## Homo sapiens MCUB Calcium uniporter regulatory subunit MCUb, mitochondrial [Q9NWR8]

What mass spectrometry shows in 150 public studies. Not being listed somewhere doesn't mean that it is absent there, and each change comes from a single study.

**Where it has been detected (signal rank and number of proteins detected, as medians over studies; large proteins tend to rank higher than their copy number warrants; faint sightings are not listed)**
- skeletal muscle fibers; no. 1400 of 3200 (1 study)
- proximal tubular epithelial cells; no. 2200 of 6400 (1 study)
- renal proximal tubular epithelial cells; no. 2400 of 7500 (1 study)
- renal proximal tubular epithelial cells (Homo sapiens with BK polyomavirus); no. 2500 of 7500 (1 study)
- Flp-In T-REx 293 cells; no. 2700 of 8300 (1 study)
- cultured adipocytes; no. 2500 of 6000 (1 study)
- N/TERT-1 keratinocytes; no. 2700 of 6900 (1 study)
- valve interstitial cells; no. 2900 of 7600 (1 study)
- OV231 cells; no. 2900 of 7200 (1 study)
- CD4+ T cells; no. 3000 of 7700 (1 study)
- dermal microvascular endothelial cells; no. 2900 of 6500 (1 study)
- synovial membrane; no. 3100 of 7000 (1 study)
- HFFF-TERT fibroblasts; no. 3300 of 7000 (1 study)
- organotypic epidermis; no. 3200 of 6700 (1 study)
- GSC456 glioblastoma stem cells; no. 3300 of 7000 (1 study)
- HFFF2 cells (Homo sapiens with Human betaherpesvirus 5); no. 3300 of 6800 (1 study)
- glioma stem cells; no. 3500 of 7000 (1 study)
- urothelial cells (Homo sapiens with BK polyomavirus); no. 3700 of 7500 (1 study)
- UM-UC-3 cells; no. 3000 of 5200 (1 study)
- HFFF-TERT fibroblasts (Homo sapiens with Vaccinia virus); no. 3700 of 7200 (1 study)
- ARPE-19 cells; no. 4000 of 8300 (1 study)
- fibroblasts (Homo sapiens with Human betaherpesvirus 5); no. 3600 of 6900 (1 study)
- RH36 cells; no. 2900 of 4300 (1 study)
- HFFF2 cells; no. 3600 of 6700 (1 study)
- PEO1 cells; no. 3600 of 6300 (1 study)
- urothelial cells; no. 3900 of 7500 (1 study)
- HLE-B3 cells; no. 3100 of 4600 (1 study)
- RKO cells; no. 4000 of 7300 (1 study)
- NCI-H1975 cells; no. 4100 of 7900 (1 study)
- SK-BR-3 cells; no. 3500 of 5600 (1 study)
- cervical squamous cell carcinoma cells; no. 3700 of 6300 (1 study)
- Calu-3 cells; no. 4100 of 7400 (1 study)
- A673 cells; no. 3900 of 6300 (1 study)
- RD cells; no. 4300 of 7700 (2 studies, 3500 to 5100)
- endothelial colony forming cells; no. 4500 of 8300 (1 study)
- GP2d cells; no. 4000 of 6700 (1 study)
- fibroblasts; no. 4200 of 7200 (2 studies, 4000 to 4400)
- MCF7 and T47D cells; no. 4300 of 7400 (1 study)
- NALM-6 cells; no. 4500 of 8100 (1 study)
- astrocytes; no. 3800 of 5600 (1 study)
- HEK293 cells; no. 4300 of 7300 (9 studies, middle half 3800 to 4500)
- glioblastoma cells; no. 4700 of 8700 (2 studies, 4500 to 5000)
- fibroblasts (Homo sapiens with human cytomegalovirus); no. 4200 of 6600 (1 study)
- A549 cells (Homo sapiens with Influenza A virus); no. 4800 of 8800 (2 studies, 3600 to 6000)
- Ramos cells; no. 4300 of 6800 (1 study)
- BT-20 cells; no. 4600 of 8100 (1 study)
- iPSC-derived astrocytes (Homo sapiens with JC polyomavirus); no. 4500 of 7600 (1 study)
- OCI-Ly1 cells; no. 4600 of 7900 (1 study)
- HEK293T cells; no. 4600 of 8000 (10 studies, middle half 4100 to 5300)
- MIA PaCa-2 cells; no. 4300 of 7000 (1 study)
- DLD-1 cells; no. 4600 of 7800 (2 studies, 3300 to 5900)
- iPSC-derived macrophages; no. 5000 of 9100 (1 study)
- 1321N1 cells; no. 5400 of 11000 (1 study)
- MFM223 and MDA-MB-231 cells; no. 4400 of 6900 (1 study)
- mesangial cells; no. 4300 of 6800 (1 study)
- MCF7 cells; no. 4800 of 8300 (5 studies, 4500 to 5300)
- LS180 cells; no. 5500 of 11000 (1 study)
- MDA-MB-231 cells; no. 5100 of 9400 (3 studies, 5000 to 5500)
- pericytes; no. 4300 of 6500 (1 study)
- BLM cells; no. 4700 of 7700 (1 study)
- T-ALL cells; no. 4600 of 7500 (1 study)
- A549 cells; no. 4700 of 7700 (2 studies, 3500 to 5800)
- iPSC-derived astrocytes; no. 4400 of 6800 (3 studies, 1800 to 4600)
- kidney tubular epithelial cells; no. 5100 of 9200 (1 study)
- AsPC-1 cells; no. 4400 of 6700 (1 study)
- QBI-293 cells; no. 4500 of 7000 (1 study)
- Calu-3 cells (Homo sapiens with Severe acute respiratory syndrome coronavirus 2); no. 4700 of 7400 (2 studies, 4500 to 4900)
- mesenchymal stem cells; no. 4400 of 6300 (1 study)
- blood outgrowth endothelial cells; no. 5000 of 8300 (1 study)
- skin organoid epidermis; no. 4600 of 7100 (1 study)
- HFFF-TERT fibroblasts (Homo sapiens with human cytomegalovirus); no. 4700 of 7300 (1 study)
- cardiac endothelial cells; no. 5100 of 8400 (1 study)
- placenta barrier model; no. 4700 of 7200 (1 study)
- LM2 cells; no. 4800 of 7400 (1 study)
- 1BR3-hTERT cells; no. 4800 of 7400 (1 study)
- Jurkat cells; no. 5300 of 8800 (2 studies)
- OVCAR-3 cells; no. 4800 of 7300 (1 study)
- MCF10A cells; no. 4800 of 7200 (3 studies, 4200 to 5700)
- liver endothelial cells; no. 5200 of 8400 (1 study)
- Caco-2 cells; no. 4900 of 7400 (1 study)
- hTERT RPE-1 cells; no. 5100 of 7800 (2 studies, 4400 to 5800)
- Caco-2 cells (Homo sapiens with Severe acute respiratory syndrome coronavirus 2); no. 5000 of 7400 (1 study)
- kidney endothelial cells; no. 5300 of 8500 (1 study)
- HMy2.C1R cells; no. 5100 of 7700 (1 study)
- SK-MEL-147 cells; no. 5200 of 8000 (1 study)
- HT-1080 cells; no. 5400 of 8500 (2 studies, 5200 to 5600)
- lung endothelial cells; no. 5400 of 8500 (1 study)
- aortic endothelial cells; no. 5500 of 8600 (1 study)
- NCI-H660 cells; no. 5800 of 9500 (1 study)
- T-REx-293 cells; no. 5700 of 8900 (1 study)
- brain endothelial cells; no. 5600 of 8500 (1 study)
- HAP1 cells; no. 5900 of 9000 (2 studies, 5200 to 6500)
- A431 cells; no. 5500 of 7900 (1 study)
- U-87 MG cells; no. 5500 of 7900 (2 studies, 5100 to 5800)
- HaCaT cells; no. 5900 of 9000 (2 studies, 5500 to 6200)
- LPS141 cells; no. 5600 of 8200 (1 study)
- NCI-H929 cells; no. 5800 of 8500 (1 study)
- K562 cells; no. 5700 of 8100 (1 study)
- HUVEC; no. 5900 of 8900 (2 studies, 5500 to 6300)
- foreskin fibroblasts; no. 6000 of 9000 (1 study)
- SNU-C5 cells (Homo sapiens with Escherichia coli); no. 6000 of 9100 (1 study)
- prostate cancer cells; no. 6200 of 9600 (1 study)
- HCT116 cells; no. 6000 of 9000 (3 studies, 5500 to 6200)
- PSN1 cells; no. 6000 of 8900 (1 study)
- embryonic stem cells; no. 6200 of 8900 (1 study)
- colorectal tumor; no. 6700 of 10000 (1 study)
- SK-MEL-28 cells; no. 7000 of 11000 (1 study)
- MDA-MB-468 cells; no. 7300 of 11000 (1 study)

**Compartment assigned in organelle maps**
- mitochondrion; U2OS cells, NCI-H1568 cells, NCI-H1975 cells, NCI-H2009 cells, NCI-H727 cells, Flp-In 293 cells, MRC-5 cells, fibroblasts, HEK293 cells, SGBS adipocytes

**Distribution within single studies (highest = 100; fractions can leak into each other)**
- biliary tract cancer cell lines 100, thyroid cancer cells 84, central nervous system cancer cell lines 79, urinary tract cancer cells 77, down to skin cancer cell lines 30
- SK-BR-3 cells 100, HCC70 cells 68, BT-549 cells 62, LCC2 cells 54, down to HCC1569 cells 28
- HCC2157 cells 100, BT-549 cells 75, MDA-MB-231 cells 74, MDA-MB-468 cells 63, down to SUM185PE cells 51
- TMD5 cells 100, NALM-6 cells 92, HAL-01 cells 74, SEM cells 69, down to 697 cells 32
- NCI-H1975 cells 100, BLM cells 69, SK-MEL-147 cells 50, A431 cells 45, down to K562 cells 19
- fractions of MDA-MB-231 cells: motile vesicles 100, blebbisomes 82, large extracellular vesicles 42

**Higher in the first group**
- human ASC/TERT1 adipose-derived mesenchymal stem cells carrying an empty vector | osteogenic induction for 14 days vs growth medium (day 0), mock control cells | 2.6x (n=3)
- laser-microdissected epithelial cells from human fallopian tube lesions and high-grade serous carcinoma | STIL vs FOXJ1-negative epithelium | 1.7x (n=8)
- human GSC456 glioblastoma stem cells | YRDC knockdown vs control knockdown, both in high threonine medium | 1.5x (n=4)
- human HEK293 cells | MFN2-FLAG re-expression vs MFN2 knockout | 1.6x (n=5)
- human HMC3 microglial cells | narciclasine (24 h) vs DMSO | 1.6x (n=3)
- human HMC3 microglial cells | Torin2 (24 h) vs DMSO | 1.6x (n=3)
- H9 human embryonic stem cells differentiating into induced neurons by NGN2 induction | day 4 vs day 0 of neuronal differentiation | 1.3x (n=2)
- H9 human embryonic stem cells differentiating into induced neurons by NGN2 induction | day 8 vs day 0 of neuronal differentiation | 1.3x (n=2)
- day-12 induced neurons derived from human H9 embryonic stem cells | ATG12 knockout vs wild type | 1.3x (n=3)
- human induced pluripotent stem cells differentiated into keratinocytes in culture | day 17 of differentiation vs day 0 | 1.9x (n=5)
- human K562 chronic myeloid leukemia cells and their imatinib-resistant derivative ImR | imatinib-resistant ImR vs parental K562, both drug-free | 1.4x (n=4)
- human KM-12 colorectal cancer cells | 100 nM CG-428 (2 h) vs DMSO | 1.6x (n=3)
- human MDA-MB-231 triple-negative breast cancer cells | cisplatin-resistant vs cisplatin-sensitive | 2.1x (n=3)
- human MDA-MB-231 triple-negative breast cancer cells | cisplatin-resistant vs cisplatin-sensitive | 1.6x (n=3)
- human MOLM-14 acute myeloid leukemia cells | crenolanib plus HPI-1 combination vs DMSO control | 1.4x (n=3)
- primary human myotubes differentiated in culture from skeletal muscle myoblasts in serum-free medium | IGF1 supplementation vs none, day 8 of differentiation | 3.9x (n=4)
- primary human myotubes differentiated in culture from skeletal muscle myoblasts in serum-free medium | IGF1 supplementation vs none, day 9 of differentiation | 1.6x (n=4)
- human PANC-1 pancreatic cancer cells | PRLX-93936 (500 nM, 10 h) vs DMSO | 1.7x (n=3)
- human ReNcell neural stem cells differentiated into neurons | day 18 vs day 0 of neuronal induction, 2D culture | 1.4x (n=2)
- human ReNcell neural stem cells differentiated into neurons | day 8 vs day 0 of neuronal induction, 3D culture | 1.6x (n=2)
- human ReNcell neural stem cells differentiated into neurons | day 18 vs day 0 of neuronal induction, 3D culture | 2x (n=2)
- human SU-DHL-6 diffuse large B cell lymphoma cells | DOT1L inhibitor plus EZH2 inhibitor vs DMSO | 1.6x (n=4)
- human naive pluripotent stem cells differentiated in 2D culture toward trophectoderm | 2% DMSO vs N2B27 medium without DMSO | 1.7x
- human UM-Chor1 chordoma cells expressing Cas9 | TBXT-inhibiting DARPin D4 vs control DARPin E3_5, both with non-targeting sgRNA | 1.6x (n=3)
- human UM-Chor1 chordoma cells expressing Cas9 | TBXT-inhibiting DARPin D4 vs control DARPin E3_5, both with IGFBP3 knockout | 1.7x (n=3)

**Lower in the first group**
- primary B cells isolated from human peripheral blood and cultured | EBV infection (2 days) vs uninfected | 1.5x (n=3)
- embryoid bodies differentiated from human hi12 iPSCs vs human hi12 induced pluripotent stem cells | embryoid bodies vs iPSCs | 1.9x (n=3)
- human HEK293 cells | FLAG-UPF3A overexpression vs wild type | quantified only in wild type (n=4)
- human HEK293 cells grown on galactose medium | HA-tagged Orf9b expression vs mock, in wild-type cells | quantified only in WT mock (n=4)
- induced hepatocytes differentiated from human iPSCs in culture vs human induced pluripotent stem cells | induced hepatocytes vs iPSCs, both control | quantified only in iPSC control (n=5)
- human induced pluripotent stem cells 201B7 vs human dermal fibroblasts HDF1388 in culture | iPSC 201B7 vs parental dermal fibroblasts | 4.2x (n=3)
- human NGN3-inducible iPSC-derived neurons (NGN3m line) differentiated in culture | day 5 vs day 3 of doxycycline-induced NGN3 differentiation | quantified only in Day 3 (n=3)
- human LNCaP prostate cancer cells vs human RWPE-1 benign prostate epithelial cells | LNCaP prostate cancer cells vs benign RWPE-1 cells, both in MEM | quantified only in RWPE-1 MEM (n=3)
- human MCF7 breast cancer cells | STARD7 shRNA knockdown vs control shRNA | 2.5x (n=3)
- human PC3 prostate cancer cells vs human RWPE-1 benign prostate epithelial cells | PC3 prostate cancer cells vs benign RWPE-1 cells, both in MEM | 1.6x (n=3)
- human RD embryonal rhabdomyosarcoma cells | STAU1 knockdown vs control | 1.8x (n=3)
- human induced pluripotent stem cell-derived retinal pigment epithelium monolayers | 12 h after enzymatic dissociation vs undissociated monolayer | 1.4x (n=3)

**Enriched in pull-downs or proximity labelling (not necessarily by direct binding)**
- streptavidin pull-downs of BN2-labeled proteins from human cells with doxycycline-inducible APEX2-ILK | APEX2-ILK induced vs not induced | 2.5x (n=3)
- anti-FLAG pull-downs from human HaCaT keratinocytes expressing FLAG-tagged dengue virus envelope protein | wild-type envelope pull-down vs control pull-down | quantified only in HaCaT WT E (n=3)
- anti-FLAG pull-downs from human HaCaT keratinocytes expressing FLAG-tagged dengue virus envelope protein | E273T envelope pull-down vs control pull-down | quantified only in HaCaT E273T (n=3)
- APEX2 proximity-labelling streptavidin pull-downs from human HEK293 Flp-In T-REx cells | APEX2-ULK1 vs APEX2 alone, both with non-targeting siRNA | 3.6x (n=3)
- anti-FLAG pull-downs of mitochondria from human HEK293 Flp-In T-REx cells | FLAG-TOM20 pull-down vs control pull-down | 2.7x (n=4)
- anti-His pull-downs from human HEK293T Flp-In T-REx cells after DSP cross-linking and digitonin lysis | AFG3L2-His pull-down vs cells without His-tagged bait | 4.8x (n=4)
- anti-His pull-downs from human HEK293T Flp-In T-REx cells after DSP cross-linking and digitonin lysis | AFG3L2 E408Q-His pull-down vs cells without His-tagged bait | 3.6x (n=4)
- GFP-Trap pull-downs from lentivirally transduced human HUVECs | mEGFP-SEC22B pull-down vs mEGFP alone pull-down | quantified only in SEC22B-GFP (n=3)

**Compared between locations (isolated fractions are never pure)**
- Homo sapiens CD4+ T cells | membrane/organelle fraction vs cytosol, resting cells | 5.3x higher (n=3)
- extracellular vesicles from human MDA-MB-231 breast cancer cells | MoVes vs small EVs | quantified only in MoVes (n=3)